== P01644 Ig kappa chain V-V region HP R16.7 in Mus musculus ==

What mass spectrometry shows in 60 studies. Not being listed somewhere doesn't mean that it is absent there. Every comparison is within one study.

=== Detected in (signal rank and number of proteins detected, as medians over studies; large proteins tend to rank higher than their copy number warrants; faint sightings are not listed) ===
- bloodstream-form parasites (Trypanosoma brucei brucei with Mus musculus) [rank 170 of 5300 (1 study)]
- blood plasma [rank 93 of 460 (11 studies, middle half 70 to 110)]
- blood plasma (Mus musculus with Candida albicans) [rank 100 of 450 (1 study)]
- blood serum [rank 120 of 350 (3 studies, 54 to 180)]
- quadriceps muscle [rank 860 of 4000 (1 study)]
- subcutaneous white adipose tissue [rank 1300 of 6900 (2 studies, 1000 to 1600)]
- sublingual gland [rank 1000 of 3900 (1 study)]
- submandibular gland [rank 1300 of 3900 (1 study)]
- saliva [rank 1100 of 2700 (1 study)]
- aorta [rank 1500 of 4200 (2 studies, 940 to 2200)]
- ovary [rank 1900 of 5900 (1 study)]
- lineage-negative bone marrow cells [rank 1800 of 4000 (1 study)]
- left ventricle [rank 2100 of 5000 (2 studies, 2000 to 2100)]
- small intestine [rank 2500 of 6900 (1 study)]
- liver [rank 2500 of 6100 (18 studies, middle half 2200 to 3500)]
- soleus muscle [rank 2200 of 4200 (1 study)]
- brown adipose tissue [rank 2700 of 6000 (2 studies, 2100 to 3200)]
- thoracic aorta [rank 3200 of 7900 (1 study)]
- activated B cells [rank 3500 of 7800 (2 studies, 3100 to 4000)]
- spinal cord macrophages [rank 4100 of 8400 (1 study)]
- cardiomyocytes [rank 3600 of 5500 (1 study)]
- brain [rank 4300 of 7200 (4 studies, 2300 to 5800)]
- colon epithelial cells [rank 5200 of 7700 (1 study)]
- glomeruli [rank 5900 of 9700 (1 study)]

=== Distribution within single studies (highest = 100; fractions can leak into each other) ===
- liver 100, kidney 96, brain 33

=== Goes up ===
- amniotic fluid of mouse fetuses | day 15 vs day 13 | 5.8× (n=3)
- aorta of Ldlr-deficient mice | high-fat diet vs regular chow diet, 6 months | 8× (n=4)
- splenic CD23+ B cells from mice, purified and stimulated in vitro | TLR9 ligand added vs none, in wild-type B cells stimulated with anti-IgM and anti-CD40 | 1.4× (n=4)
- splenic CD23+ B cells from mice, purified and stimulated in vitro | TLR9 ligand added vs none, in Rock1 knockout B cells stimulated with anti-IgM and anti-CD40 | 1.7× (n=4)
- TCA/acetone-precipitated serum of adult male DBA/2 mice | malaria-associated ARDS at 7 days post-infection vs uninfected control | 4.8× (n=4)
- TCA/acetone-precipitated serum of adult male DBA/2 mice | malaria-associated ARDS at 9 days post-infection vs uninfected control | 16× (n=4)
- decellularized extracellular matrix of colon from mice | DSS colitis day 38 vs healthy | 2.3× (n=5)
- decellularized extracellular matrix of colon from mice | DSS colitis day 80 vs healthy | 2.7× (n=5)
- skin of mice | skin incision vs sham | 3× (n=3)
- back skin of adult mice | imiquimod with vehicle gel vs vehicle gel only | 5.5× (n=6)

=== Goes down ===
- primary B cells from mouse lymph nodes | activated vs naive | 4.3× (n=3)
- B cells purified from lymph nodes of adult C57BL/6 mice | anti-IgM (40 h) vs naive | 1.6× (n=3)
- B cells purified from lymph nodes of adult C57BL/6 mice | anti-IgM + anti-CD40 (40 h) vs naive | 1.9× (n=3)
- B cells purified from lymph nodes of adult C57BL/6 mice | anti-IgM + anti-CD40 + IL-4 (40 h) vs naive | 2.6× (n=3)
- B cells purified from lymph nodes of adult C57BL/6 mice | anti-IgM + IL-4 (40 h) vs naive | 2.8× (n=3)
- intestinal epithelial cells isolated from the colon of mice | wild-type Citrobacter rodentium infection vs uninfected | 1.6× (n=2)
- primary hepatocytes isolated from liver of adult male C57BL/6NTac mice and 2D-cultured vs liver of adult male C57BL/6NTac mice | 24 h 2D culture of primary hepatocytes vs whole liver | quantified only in Liver (n=8)

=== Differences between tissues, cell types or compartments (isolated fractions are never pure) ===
- Mus musculus | kidney vs brain | 2.9× higher (n=2)
- Mus musculus | liver vs brain | 3.1× higher (n=2)